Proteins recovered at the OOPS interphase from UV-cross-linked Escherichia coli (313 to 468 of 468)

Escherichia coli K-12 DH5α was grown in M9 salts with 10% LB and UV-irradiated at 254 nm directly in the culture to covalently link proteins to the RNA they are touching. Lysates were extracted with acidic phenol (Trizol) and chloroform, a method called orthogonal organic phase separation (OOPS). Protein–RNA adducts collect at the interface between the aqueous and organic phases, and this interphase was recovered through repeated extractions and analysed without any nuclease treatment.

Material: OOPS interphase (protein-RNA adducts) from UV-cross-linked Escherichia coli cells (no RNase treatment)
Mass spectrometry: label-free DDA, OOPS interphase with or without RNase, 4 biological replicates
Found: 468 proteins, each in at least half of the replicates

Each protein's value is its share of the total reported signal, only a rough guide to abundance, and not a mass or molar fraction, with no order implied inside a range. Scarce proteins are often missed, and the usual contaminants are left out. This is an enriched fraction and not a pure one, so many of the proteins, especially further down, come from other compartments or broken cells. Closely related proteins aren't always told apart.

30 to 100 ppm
accD Acetyl-coenzyme A carboxylase carboxyl transferase subunit beta
ackA Acetate kinase
adk Adenylate kinase
aroK Shikimate kinase 1
cra Catabolite repressor/activator
cydB Cytochrome bd-I ubiquinol oxidase subunit 2
deoC Deoxyribose-phosphate aldolase
dnaJ Chaperone protein DnaJ
engB Probable GTP-binding protein EngB
entC Isochorismate synthase EntC
fabF 3-oxoacyl-[acyl-carrier-protein] synthase 2
fmt Methionyl-tRNA formyltransferase
folE GTP cyclohydrolase 1
gatY D-tagatose-1,6-bisphosphate aldolase subunit GatY
ghxP Guanine/hypoxanthine permease GhxP
glgB 1,4-alpha-glucan branching enzyme GlgB
grxC Glutaredoxin 3
grxD Glutaredoxin 4
hisC Histidinol-phosphate aminotransferase
hupB DNA-binding protein HU-beta
ihfB Integration host factor subunit beta
kbl 2-amino-3-ketobutyrate coenzyme A ligase
lpxA Acyl-[acyl-carrier-protein]--UDP-N-acetylglucosamine O-acyltransferase
lpxC UDP-3-O-acyl-N-acetylglucosamine deacetylase
maoP Macrodomain Ori protein
miaA tRNA dimethylallyltransferase
minD Septum site-determining protein MinD
nusB Transcription antitermination protein NusB
queA S-adenosylmethionine:tRNA ribosyltransferase-isomerase
rcsB Transcriptional regulatory protein RcsB
recG ATP-dependent DNA helicase RecG
rlmC 23S rRNA (uracil(747)-C(5))-methyltransferase RlmC
skp Chaperone protein Skp
tolB Tol-Pal system protein TolB
trmD tRNA (guanine-N(1)-)-methyltransferase
truA tRNA pseudouridine synthase A
yggS Pyridoxal phosphate homeostasis protein
Z1423/Z1504 NAD(P)H dehydrogenase (quinone)

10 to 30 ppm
accA Acetyl-coenzyme A carboxylase carboxyl transferase subunit alpha | known location: cytoplasm
amn AMP nucleosidase
argP HTH-type transcriptional regulator ArgP
aroA 3-phosphoshikimate 1-carboxyvinyltransferase | known location: cytoplasm
asnA Aspartate--ammonia ligase | known location: cytoplasm
bamA Outer membrane protein assembly factor BamA | known location: cell outer membrane
carA Carbamoyl phosphate synthase small chain
cca Multifunctional CCA protein
copA Copper-exporting P-type ATPase | known location: cell inner membrane and cytoplasm
cysD Sulfate adenylyltransferase subunit 2
cysH Phosphoadenosine 5'-phosphosulfate reductase | known location: cytoplasm
cysI Sulfite reductase [NADPH] hemoprotein beta-component
cysQ 3'(2'),5'-bisphosphate nucleotidase CysQ | known location: cell inner membrane
dam DNA adenine methylase
def Peptide deformylase
degP Periplasmic serine endoprotease DegP | known location: cell inner membrane
dnaA Chromosomal replication initiator protein DnaA | known location: cytoplasm
dnaN Beta sliding clamp | known location: cytoplasm
dsbA Thiol:disulfide interchange protein DsbA | known location: periplasm
erpA Iron-sulfur cluster insertion protein ErpA
fabD Malonyl CoA-acyl carrier protein transacylase
fkpA FKBP-type peptidyl-prolyl cis-trans isomerase FkpA | known location: periplasm
frmA S-(hydroxymethyl)glutathione dehydrogenase | known location: cytoplasm
frsA Esterase FrsA
fruB Multiphosphoryl transfer protein | known location: cytoplasm
galF UTP--glucose-1-phosphate uridylyltransferase
galU UTP--glucose-1-phosphate uridylyltransferase
glgC Glucose-1-phosphate adenylyltransferase
glmM Phosphoglucosamine mutase
glmU Bifunctional protein GlmU | known location: cytoplasm
greA Transcription elongation factor GreA
hdhA 7alpha-hydroxysteroid dehydrogenase
hflK Protein HflK | known location: membrane
hisF Imidazole glycerol phosphate synthase subunit HisF | known location: cytoplasm
hldE Bifunctional protein HldE
hslO 33 kDa chaperonin | known location: cytoplasm
hslV ATP-dependent protease subunit HslV | known location: cytoplasm
ispG 4-hydroxy-3-methylbut-2-en-1-yl diphosphate synthase (flavodoxin)
kdsA 2-dehydro-3-deoxyphosphooctonate aldolase | known location: cytoplasm
map Methionine aminopeptidase
mdoG Glucans biosynthesis protein G | known location: periplasm
mdoH Glucans biosynthesis glucosyltransferase H | known location: cell inner membrane
msrA Peptide methionine sulfoxide reductase MsrA
murC UDP-N-acetylmuramate--L-alanine ligase | known location: cytoplasm
nuoC NADH-quinone oxidoreductase subunit C/D | known location: cell inner membrane
ompT Protease 7 | known location: cell outer membrane
oxyR Hydrogen peroxide-inducible genes activator
pal Peptidoglycan-associated lipoprotein | known location: cell outer membrane
parC DNA topoisomerase 4 subunit A | known location: cell membrane
patA Putrescine aminotransferase
pckA Phosphoenolpyruvate carboxykinase (ATP) | known location: cytoplasm
pdxH Pyridoxine/pyridoxamine 5'-phosphate oxidase
pepQ Xaa-Pro dipeptidase
pflA Pyruvate formate-lyase 1-activating enzyme | known location: cytoplasm
phoP Transcriptional regulatory protein PhoP | known location: cytoplasm
ppiC Peptidyl-prolyl cis-trans isomerase C | known location: cytoplasm
rimM Ribosome maturation factor RimM | known location: cytoplasm
rlmB 23S rRNA (guanosine-2'-O-)-methyltransferase RlmB | known location: cytoplasm
rlmD 23S rRNA (uracil(1939)-C(5))-methyltransferase RlmD
rluA Dual-specificity RNA pseudouridine synthase RluA
rluE Ribosomal large subunit pseudouridine synthase E
rpmD Large ribosomal subunit protein uL30
rraA Regulator of ribonuclease activity A | known location: cytoplasm
secB Protein-export protein SecB | known location: cytoplasm
secD Protein translocase subunit SecD | known location: cell inner membrane
selD Selenide, water dikinase
sra Stationary-phase-induced ribosome-associated protein
sufE Cysteine desulfuration protein SufE | known location: cytoplasm
tdh L-threonine 3-dehydrogenase | known location: cytoplasm
trpA Tryptophan synthase alpha chain
trpS Tryptophan--tRNA ligase | known location: cytoplasm
uvrC UvrABC system protein C | known location: cytoplasm
yafD UPF0294 protein YafD | known location: cytoplasm
yajC Sec translocon accessory complex subunit YajC | known location: cell inner membrane
ybaB Nucleoid-associated protein YbaB | known location: cytoplasm and nucleoid
ybeD UPF0250 protein YbeD
ybeL Uncharacterized protein YbeL
ycfP UPF0227 protein YcfP
ydfG NADP-dependent 3-hydroxy acid dehydrogenase YdfG
ydjA Putative NAD(P)H nitroreductase YdjA
yeeN Probable transcriptional regulatory protein YeeN | known location: cytoplasm
ygiW Protein YgiW | known location: periplasm
yidC Membrane protein insertase YidC | known location: cell inner membrane
yjbJ UPF0337 protein YjbJ
yjbR Uncharacterized protein YjbR

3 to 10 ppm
cysG Siroheme synthase
damX Cell division protein DamX | known location: cell inner membrane
ddlA D-alanine--D-alanine ligase A | known location: cytoplasm
dksA RNA polymerase-binding transcription factor DksA | known location: cytoplasm
fur Ferric uptake regulation protein | known location: cytoplasm
gatZ D-tagatose-1,6-bisphosphate aldolase subunit GatZ
nfo Probable endonuclease 4
plsB Glycerol-3-phosphate acyltransferase | known location: cell inner membrane
prfC Peptide chain release factor 3 | known location: cytoplasm
rapZ RNase adapter protein RapZ
rlmF Ribosomal RNA large subunit methyltransferase F | known location: cytoplasm
rlmG Ribosomal RNA large subunit methyltransferase G | known location: cytoplasm
rnt Ribonuclease T
rodZ Cytoskeleton protein RodZ | known location: cell inner membrane
rsmI Ribosomal RNA small subunit methyltransferase I | known location: cytoplasm
trmJ tRNA (cytidine/uridine-2'-O-)-methyltransferase TrmJ | known location: cytoplasm
trxB Thioredoxin reductase | known location: cytoplasm
ybgI GTP cyclohydrolase 1 type 2 homolog
ymdB O-acetyl-ADP-ribose deacetylase

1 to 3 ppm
artP Arginine transport ATP-binding protein ArtP | known location: cell inner membrane
cycA D-serine/D-alanine/glycine transporter | known location: cell inner membrane
dacA D-alanyl-D-alanine carboxypeptidase DacA | known location: cell inner membrane
dapE Succinyl-diaminopimelate desuccinylase
deoA Thymidine phosphorylase
dnaE DNA polymerase III subunit alpha | known location: cytoplasm
dsbD Thiol:disulfide interchange protein DsbD | known location: cell inner membrane
hflC Modulator of FtsH protease HflC | known location: cell inner membrane
metR HTH-type transcriptional regulator MetR | known location: cytoplasm
rsmJ Ribosomal RNA small subunit methyltransferase J | known location: cytoplasm
selU tRNA 2-selenouridine synthase
ybdK Putative glutamate--cysteine ligase 2
yheS Probable ATP-binding protein YheS

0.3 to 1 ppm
spoT Guanosine-3',5'-bis(diphosphate) 3'-pyrophosphohydrolase